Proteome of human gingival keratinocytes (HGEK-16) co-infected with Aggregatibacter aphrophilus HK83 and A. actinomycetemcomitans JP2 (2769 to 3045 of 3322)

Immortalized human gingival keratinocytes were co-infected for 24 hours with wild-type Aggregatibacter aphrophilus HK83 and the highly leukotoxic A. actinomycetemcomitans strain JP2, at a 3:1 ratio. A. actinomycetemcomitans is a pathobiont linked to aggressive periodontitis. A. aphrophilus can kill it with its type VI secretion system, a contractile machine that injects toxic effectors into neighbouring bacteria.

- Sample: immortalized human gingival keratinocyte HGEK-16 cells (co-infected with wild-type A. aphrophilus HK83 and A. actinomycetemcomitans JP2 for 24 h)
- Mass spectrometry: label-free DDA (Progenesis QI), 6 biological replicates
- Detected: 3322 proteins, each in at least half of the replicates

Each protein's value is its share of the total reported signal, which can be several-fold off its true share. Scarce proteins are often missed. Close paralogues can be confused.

RABGGTA (Geranylgeranyl transferase type-2 subunit alpha): 11 ppm; CDCP1 (CUB domain-containing protein 1): 11 ppm; WASH6P (WAS protein family homolog 6): 11 ppm; gmhA (Phosphoheptose isomerase) from Aggregatibacter actinomycetemcomitans: 11 ppm; SCC1398_0204545 (Phosphate acetyltransferase) from Aggregatibacter actinomycetemcomitans: 11 ppm; IL36G (Interleukin-36 gamma): 11 ppm; MAD1L1 (Mitotic spindle assembly checkpoint protein MAD1): 11 ppm; FAM210A (Protein FAM210A): 11 ppm; CMSS1 (Protein CMSS1): 11 ppm; PRPSAP1 (Phosphoribosyl pyrophosphate synthase-associated protein 1): 11 ppm; RBM22 (Pre-mRNA-splicing factor RBM22): 11 ppm; TRA2A (Transformer-2 protein homolog alpha): 11 ppm; SERPINB3 (Serpin B3): 11 ppm; KCTD5 (BTB/POZ domain-containing protein KCTD5): 11 ppm; GNA11 (Guanine nucleotide-binding protein subunit alpha-11): 11 ppm; OGT (UDP-N-acetylglucosamine--peptide N-acetylglucosaminyltransferase 110 kDa subunit): 11 ppm; PTGS1 (Prostaglandin G/H synthase 1): 11 ppm; MRPS9 (Small ribosomal subunit protein uS9m): 11 ppm; CALCOCO2 (Calcium-binding and coiled-coil domain-containing protein 2): 11 ppm; VSNL1 (Visinin-like protein 1): 11 ppm; PPFIBP1 (Liprin-beta-1): 11 ppm; PHLDB2 (Pleckstrin homology-like domain family B member 2): 11 ppm; PIP4K2A (Phosphatidylinositol 5-phosphate 4-kinase type-2 alpha): 11 ppm; CLPTM1L (Lipid scramblase CLPTM1L): 11 ppm; rplX (50S ribosomal protein L24) from Aggregatibacter actinomycetemcomitans: 11 ppm; ATG5 (Autophagy protein 5): 11 ppm; PPP4R2 (Serine/threonine-protein phosphatase 4 regulatory subunit 2): 11 ppm.
UTP15 (U3 small nucleolar RNA-associated protein 15 homolog): 11 ppm; CEP290 (Centrosomal protein of 290 kDa): 11 ppm; ERGIC3 (Endoplasmic reticulum-Golgi intermediate compartment protein 3): 11 ppm; DOCK9 (Dedicator of cytokinesis protein 9): 11 ppm; WNK1 (Serine/threonine-protein kinase WNK1): 11 ppm; RNF13 (E3 ubiquitin-protein ligase RNF13): 11 ppm; CCNB1 (G2/mitotic-specific cyclin-B1): 11 ppm; rplP (50S ribosomal protein L16) from Aggregatibacter aphrophilus: 11 ppm; MRPL55 (Large ribosomal subunit protein mL55): 11 ppm; MRPS5 (Small ribosomal subunit protein uS5m): 11 ppm; EMG1 (Ribosomal RNA small subunit methyltransferase NEP1): 11 ppm; SLC22A5 (Solute carrier family 22 member 5): 11 ppm; RACGAP1 (Rac GTPase-activating protein 1): 11 ppm; NOL6 (Nucleolar protein 6): 11 ppm; GSTT2/GSTT2B (Glutathione S-transferase theta-2): 11 ppm; deoD (Purine nucleoside phosphorylase DeoD-type) from Aggregatibacter actinomycetemcomitans: 11 ppm; GRIPAP1 (GRIP1-associated protein 1): 11 ppm; SAAL1 (Protein SAAL1): 11 ppm; TP53BP1 (TP53-binding protein 1): 11 ppm; MAN2A1 (Alpha-mannosidase 2): 11 ppm; PPP2R5D (Serine/threonine-protein phosphatase 2A 56 kDa regulatory subunit delta isoform): 11 ppm; BMS1 (Ribosome biogenesis protein BMS1 homolog): 11 ppm; DDX60 (Probable ATP-dependent RNA helicase DDX60): 11 ppm; PRMT3 (Protein arginine N-methyltransferase 3): 11 ppm; EXOC1 (Exocyst complex component 1): 11 ppm; rpsE (30S ribosomal protein S5) from Aggregatibacter aphrophilus: 11 ppm; FLOT1 (Flotillin-1): 10 ppm.
hel (Outer membrane protein P4) from Aggregatibacter aphrophilus: 10 ppm; ADAM17 (Disintegrin and metalloproteinase domain-containing protein 17): 10 ppm; RAD21 (Double-strand-break repair protein rad21 homolog): 10 ppm; ACAA1 (3-ketoacyl-CoA thiolase, peroxisomal): 10 ppm; PYCR3 (Pyrroline-5-carboxylate reductase 3): 10 ppm; NAA30 (N-alpha-acetyltransferase 30): 10 ppm; HPRT1/PRTFDC1 (Hypoxanthine-guanine phosphoribosyltransferase): 10 ppm; NFS1 (Cysteine desulfurase): 10 ppm; CRLF3 (Cytokine receptor-like factor 3): 10 ppm; CHTF8 (Chromosome transmission fidelity protein 8 homolog isoform 2): 10 ppm; CC2D1A (Coiled-coil and C2 domain-containing protein 1A): 10 ppm; SUPT6H (Transcription elongation factor SPT6): 10 ppm; CUL5 (Cullin-5): 10 ppm; PISD (Phosphatidylserine decarboxylase proenzyme, mitochondrial): 10 ppm; GPN1 (GPN-loop GTPase 1): 10 ppm; SGTB (Small glutamine-rich tetratricopeptide repeat-containing protein beta): 10 ppm; NMNAT1 (Nicotinamide/nicotinic acid mononucleotide adenylyltransferase 1): 10 ppm; ATP13A1 (Endoplasmic reticulum transmembrane helix translocase): 10 ppm; MEPCE (7SK snRNA methylphosphate capping enzyme): 10 ppm; NFYC (Nuclear transcription factor Y subunit gamma): 10 ppm; CTR9 (RNA polymerase-associated protein CTR9 homolog): 10 ppm; NDUFB5 (NADH dehydrogenase [ubiquinone] 1 beta subcomplex subunit 5, mitochondrial): 10 ppm; GGA2 (ADP-ribosylation factor-binding protein GGA2): 10 ppm; BRCC3 (Lys-63-specific deubiquitinase BRCC36): 10 ppm; ACBD5 (Acyl-CoA-binding domain-containing protein 5): 10 ppm; UFSP2 (Ufm1-specific protease 2): 10 ppm; TBC1D2 (TBC1 domain family member 2A): 10 ppm.
ihfB (Integration host factor subunit beta) from Aggregatibacter actinomycetemcomitans: 9.9 ppm; CDK5RAP3 (CDK5 regulatory subunit-associated protein 3): 9.9 ppm; fabG (3-ketoacyl-ACP reductase) from Aggregatibacter actinomycetemcomitans: 9.9 ppm; HSD17B8 ((3R)-3-hydroxyacyl-CoA dehydrogenase): 9.9 ppm; PPWD1 (Peptidylprolyl isomerase domain and WD repeat-containing protein 1): 9.8 ppm; MPHOSPH10 (U3 small nucleolar ribonucleoprotein protein MPP10): 9.8 ppm; CEP170B (Centrosomal protein of 170 kDa protein B): 9.8 ppm; GALNT3 (Polypeptide N-acetylgalactosaminyltransferase 3): 9.8 ppm; MBP (Myelin basic protein): 9.8 ppm; UQCRH (Cytochrome b-c1 complex subunit 6, mitochondrial): 9.8 ppm; ZNF598 (E3 ubiquitin-protein ligase ZNF598): 9.8 ppm; DSC3 (Desmocollin-3): 9.7 ppm; CUL4B (Cullin-4B): 9.7 ppm; CDC20 (Cell division cycle protein 20 homolog): 9.7 ppm; FRYL (Protein furry homolog-like): 9.7 ppm; RING1 (E3 ubiquitin-protein ligase RING1): 9.7 ppm; THOC2 (THO complex subunit 2): 9.6 ppm; GTF3C5 (General transcription factor 3C polypeptide 5): 9.6 ppm; SMARCC1 (SWI/SNF complex subunit SMARCC1): 9.6 ppm; SCC1398_0205570 (TonB-dependent receptor) from Aggregatibacter aphrophilus: 9.6 ppm; ATP2C1 (Calcium-transporting ATPase type 2C member 1): 9.6 ppm; CASP14 (Caspase-14): 9.6 ppm; KLC2 (Kinesin light chain 2): 9.6 ppm; MAPKAPK2/MAPKAPK3 (MAP kinase-activated protein kinase 2): 9.6 ppm; CUL1 (Cullin-1): 9.5 ppm; ZNF622 (Cytoplasmic 60S subunit biogenesis factor ZNF622): 9.5 ppm; LRRC8E/LRRC8C (Volume-regulated anion channel subunit LRRC8E): 9.5 ppm.
TAOK3 (Serine/threonine-protein kinase TAO3): 9.5 ppm; HLA-E (HLA class I histocompatibility antigen, alpha chain E): 9.5 ppm; TSC22D4 (TSC22 domain family protein 4): 9.5 ppm; COG7 (Conserved oligomeric Golgi complex subunit 7): 9.5 ppm; POU2F1/POU2F3 (POU domain, class 2, transcription factor 1): 9.5 ppm; KRAS (GTPase KRas): 9.4 ppm; AGRN (Agrin): 9.4 ppm; HSPA14 (Heat shock 70 kDa protein 14): 9.4 ppm; NCOA5 (Nuclear receptor coactivator 5): 9.4 ppm; THOC5 (THO complex subunit 5): 9.4 ppm; nusA (Transcription termination/antitermination protein NusA) from Aggregatibacter actinomycetemcomitans: 9.4 ppm; AP1S1 (AP-1 complex subunit sigma-1A): 9.3 ppm; URI1 (Unconventional prefoldin RPB5 interactor 1): 9.3 ppm; IMPDH1 (Inosine-5'-monophosphate dehydrogenase 1): 9.3 ppm; SF3A2 (Splicing factor 3A subunit 2): 9.3 ppm; PPP4R3A (Serine/threonine-protein phosphatase 4 regulatory subunit 3A): 9.3 ppm; GATAD2A (Transcriptional repressor p66-alpha): 9.3 ppm; RAMAC (RNA guanine-N7 methyltransferase activating subunit): 9.3 ppm; COMMD2 (COMM domain-containing protein 2): 9.3 ppm; CST3 (Cystatin-C): 9.2 ppm; CWC27 (Spliceosome-associated protein CWC27 homolog): 9.2 ppm; ISCU (Iron-sulfur cluster assembly enzyme ISCU): 9.2 ppm; ADJ80_05105 (Pyruvate formate-lyase) from Aggregatibacter aphrophilus: 9.2 ppm; WASF2 (Actin-binding protein WASF2): 9.2 ppm; ACT75_09455 (Excinuclease ABC subunit A) from Aggregatibacter actinomycetemcomitans: 9.2 ppm; STRN3 (Striatin-3): 9.1 ppm; SLAIN2 (SLAIN motif-containing protein 2): 9.1 ppm.
RRAGC (Ras-related GTP-binding protein C): 9.1 ppm; THOC1 (THO complex subunit 1): 9.1 ppm; STX8 (Syntaxin-8): 9.1 ppm; STIM1 (Stromal interaction molecule 1): 9.1 ppm; ATP6V1D (V-type proton ATPase subunit D): 9.1 ppm; RRAGA (Ras-related GTP-binding protein A): 9 ppm; BCR (Breakpoint cluster region protein): 9 ppm; SNX4 (Sorting nexin-4): 9 ppm; PCBP3 (Poly(rC)-binding protein 3): 9 ppm; KIF4A/KIF4B (Chromosome-associated kinesin KIF4A): 9 ppm; PCYT2 (Ethanolamine-phosphate cytidylyltransferase): 9 ppm; ADJ80_04410 (Competence protein ComE) from Aggregatibacter aphrophilus: 9 ppm; SGPL1 (Sphingosine-1-phosphate lyase 1): 9 ppm; ACT75_09845 (Thiamine ABC transporter substrate-binding protein) from Aggregatibacter actinomycetemcomitans: 9 ppm; POLD2 (DNA polymerase delta subunit 2): 9 ppm; AARS2 (Alanine--tRNA ligase, mitochondrial): 9 ppm; SH3PXD2A (SH3 and PX domain-containing protein 2A): 8.9 ppm; INIP (SOSS complex subunit C): 8.9 ppm; DNAJC10 (DnaJ homolog subfamily C member 10): 8.9 ppm; LRRC1 (Leucine-rich repeat-containing protein 1): 8.9 ppm; KIFC1 (Kinesin-like protein KIFC1): 8.9 ppm; SAFB2 (Scaffold attachment factor B2): 8.9 ppm; TRIP4 (Activating signal cointegrator 1): 8.9 ppm; KIF23 (Kinesin-like protein KIF23): 8.9 ppm; EFL1 (Elongation factor-like GTPase 1): 8.8 ppm; PIP (Prolactin-inducible protein): 8.8 ppm; TAX1BP1 (Tax1-binding protein 1): 8.8 ppm.
SNX18 (Sorting nexin-18): 8.8 ppm; ARHGEF18 (Rho guanine nucleotide exchange factor 18): 8.8 ppm; PPIG (Peptidyl-prolyl cis-trans isomerase G): 8.8 ppm; SNX9 (Sorting nexin-9): 8.8 ppm; SRPK2 (SRSF protein kinase 2): 8.8 ppm; PLAU (Urokinase-type plasminogen activator): 8.7 ppm; BET1 (BET1 homolog): 8.7 ppm; CCDC22 (Coiled-coil domain-containing protein 22): 8.7 ppm; ACT75_01070 (DUF4198 domain-containing protein) from Aggregatibacter actinomycetemcomitans: 8.7 ppm; RDH13 (Retinol dehydrogenase 13): 8.7 ppm; PHLDB1 (Pleckstrin homology-like domain family B member 1): 8.7 ppm; NRBF2 (Nuclear receptor-binding factor 2): 8.7 ppm; ACT75_03625 (UPF0234 protein ACT75_03625) from Aggregatibacter actinomycetemcomitans: 8.6 ppm; WDR33 (pre-mRNA 3' end processing protein WDR33): 8.6 ppm; CD276 (CD276 antigen): 8.6 ppm; BRIX1 (Ribosome biogenesis protein BRX1 homolog): 8.6 ppm; SUN1 (SUN domain-containing protein 1): 8.6 ppm; RABEP2 (Rab GTPase-binding effector protein 2): 8.6 ppm; MTA1 (Metastasis-associated protein MTA1): 8.6 ppm; SCC1398_0204005 (Competence protein ComEA) from Aggregatibacter actinomycetemcomitans: 8.6 ppm; MRRF (Ribosome-recycling factor, mitochondrial): 8.5 ppm; MRPS17 (Small ribosomal subunit protein uS17m): 8.5 ppm; GNL2 (Nucleolar GTP-binding protein 2): 8.5 ppm; RAI14 (Ankycorbin): 8.5 ppm; POLR2G (DNA-directed RNA polymerase II subunit RPB7): 8.5 ppm; MTMR6 (Phosphatidylinositol-3,5-bisphosphate 3-phosphatase MTMR6): 8.4 ppm; MRPS28 (28S ribosomal protein S28, mitochondrial): 8.4 ppm.
MISP (Mitotic interactor and substrate of PLK1): 8.4 ppm; E9PSI1 (Transmembrane 9 superfamily member): 8.4 ppm; CBL (E3 ubiquitin-protein ligase CBL): 8.4 ppm; RSRC1 (Serine/Arginine-related protein 53): 8.4 ppm; ADJ80_08300 (Pyruvate kinase) from Aggregatibacter aphrophilus: 8.4 ppm; LRRFIP2 (Leucine-rich repeat flightless-interacting protein 2): 8.3 ppm; ACT75_06745 (Porin family protein) from Aggregatibacter actinomycetemcomitans: 8.3 ppm; LYN (Tyrosine-protein kinase Lyn): 8.3 ppm; PLS1 (Plastin-1): 8.3 ppm; CDK2 (Cyclin-dependent kinase 2): 8.3 ppm; MDC1 (Mediator of DNA damage checkpoint protein 1): 8.3 ppm; SLC30A1 (Proton-coupled zinc antiporter SLC30A1): 8.3 ppm; EXOC5 (Exocyst complex component 5): 8.2 ppm; PNKP (Bifunctional polynucleotide phosphatase/kinase): 8.2 ppm; CDC73 (Parafibromin): 8.2 ppm; rpoB (DNA-directed RNA polymerase subunit beta) from Aggregatibacter actinomycetemcomitans: 8.2 ppm; PRKAG1 (5'-AMP-activated protein kinase subunit gamma-1): 8.2 ppm; ECM1 (Extracellular matrix protein 1): 8.2 ppm; XAB2 (Pre-mRNA-splicing factor SYF1): 8.2 ppm; DPP7 (Dipeptidyl peptidase 2): 8.2 ppm; nrdB_2 (Ribonucleoside-diphosphate reductase 1 subunit beta) from Aggregatibacter aphrophilus: 8.1 ppm; RBM19 (Probable RNA-binding protein 19): 8.1 ppm; GNL3 (Guanine nucleotide-binding protein-like 3): 8.1 ppm; PALM2-AKAP2 (PALM2-AKAP2 readthrough): 8.1 ppm; ihfA (Integration host factor subunit alpha) from Aggregatibacter aphrophilus: 8.1 ppm; FAHD2A (Oxaloacetate tautomerase FAHD2A, mitochondrial): 8.1 ppm; STK39 (STE20/SPS1-related proline-alanine-rich protein kinase): 8.1 ppm.
ANKHD1 (Ankyrin repeat and KH domain-containing protein 1): 8.1 ppm; RETSAT (All-trans-retinol 13,14-reductase): 8.1 ppm; DIAPH3 (Protein diaphanous homolog 3): 8 ppm; B4GALT1 (Beta-1,4-galactosyltransferase 1): 8 ppm; GIT2 (ARF GTPase-activating protein GIT2): 8 ppm; SH3PXD2B (SH3 and PX domain-containing protein 2B): 8 ppm; LIG3 (DNA ligase 3): 8 ppm; FAM83G (Protein FAM83G): 7.9 ppm; PM20D2 (Xaa-Arg dipeptidase): 7.9 ppm; CCDC86 (Coiled-coil domain-containing protein 86): 7.9 ppm; DAG1 (Dystroglycan 1): 7.9 ppm; ACT75_00060 (Ferritin) from Aggregatibacter actinomycetemcomitans: 7.9 ppm; atpA (ATP synthase subunit alpha) from Aggregatibacter actinomycetemcomitans: 7.9 ppm; grcA (Autonomous glycyl radical cofactor) from Aggregatibacter aphrophilus: 7.8 ppm; VAC14 (Protein VAC14 homolog): 7.8 ppm; SCC1398_0201920 (Antibiotic biosynthesis monooxygenase) from Aggregatibacter actinomycetemcomitans: 7.8 ppm; DCTN6 (Dynactin subunit 6): 7.8 ppm; KRT72 (Keratin, type II cytoskeletal 72): 7.8 ppm; ASCC3 (Activating signal cointegrator 1 complex subunit 3): 7.8 ppm; RHOB (Rho-related GTP-binding protein RhoB): 7.7 ppm; TTC37 (Tetratricopeptide repeat protein 37): 7.7 ppm; SMARCA4 (Transcription activator BRG1): 7.7 ppm; MECP2 (Methyl-CpG-binding protein 2): 7.7 ppm; FAM45A (Protein FAM45A): 7.7 ppm; GOLGA3 (Golgin subfamily A member 3): 7.7 ppm; ZGPAT (Zinc finger CCCH-type with G patch domain-containing protein): 7.7 ppm; RBMXL1 (RNA binding motif protein, X-linked-like-1): 7.7 ppm.
CDSN (Corneodesmosin): 7.7 ppm; PPIL4 (Peptidyl-prolyl cis-trans isomerase-like 4): 7.6 ppm; RAB8B (Ras-related protein Rab-8B): 7.6 ppm; CUX1 (Protein CASP): 7.6 ppm; MIPEP (Mitochondrial intermediate peptidase): 7.5 ppm; DDX19B (ATP-dependent RNA helicase DDX19B): 7.5 ppm; RUFY1 (RUN and FYVE domain-containing protein 1): 7.5 ppm; LAS1L (Ribosomal biogenesis protein LAS1L): 7.5 ppm; ACT75_03835 (Uridine phosphorylase) from Aggregatibacter actinomycetemcomitans: 7.4 ppm; NUDT15 (Nucleotide triphosphate diphosphatase NUDT15): 7.4 ppm; BCL2L12 (Bcl-2-like protein 12): 7.4 ppm; PPHLN1 (Periphilin-1): 7.3 ppm; ADJ80_00895 (Iron ABC transporter substrate-binding protein) from Aggregatibacter aphrophilus: 7.3 ppm; PPP1R8 (Nuclear inhibitor of protein phosphatase 1): 7.3 ppm; CAMSAP2 (Calmodulin-regulated spectrin-associated protein 2): 7.3 ppm; NBR1 (Next to BRCA1 gene 1 protein): 7.3 ppm; SEMG1 (Semenogelin-1): 7.3 ppm; NIPSNAP3A (Protein NipSnap homolog 3A): 7.2 ppm; ADJ80_07985 (Lipoprotein HlpB) from Aggregatibacter aphrophilus: 7.2 ppm; GCDH (Glutaryl-CoA dehydrogenase, mitochondrial): 7.2 ppm; MAP4K4 (Mitogen-activated protein kinase kinase kinase kinase 4): 7.1 ppm; NEMF (Ribosome quality control complex subunit NEMF): 7.1 ppm; NBN (Nibrin): 7.1 ppm; TRIM22 (E3 ubiquitin-protein ligase TRIM22): 7.1 ppm; TARBP2 (RISC-loading complex subunit TARBP2): 7.1 ppm; TRMT5 (tRNA (guanine(37)-N(1))-methyltransferase): 7.1 ppm; ARL8A (ADP-ribosylation factor-like protein 8A): 7.1 ppm.
RELA (Transcription factor p65): 7.1 ppm; CRYAB (Alpha-crystallin B chain): 7.1 ppm; RAB43/ARHGEF17 (Ras-related protein Rab-43): 7 ppm; RNF40 (E3 ubiquitin-protein ligase BRE1B): 7 ppm; HAX1 (HCLS1-associated protein X-1): 7 ppm; ACT75_08510 (Alpha-D-phosphohexomutase) from Aggregatibacter actinomycetemcomitans: 7 ppm; PSME4 (Proteasome activator complex subunit 4): 6.9 ppm.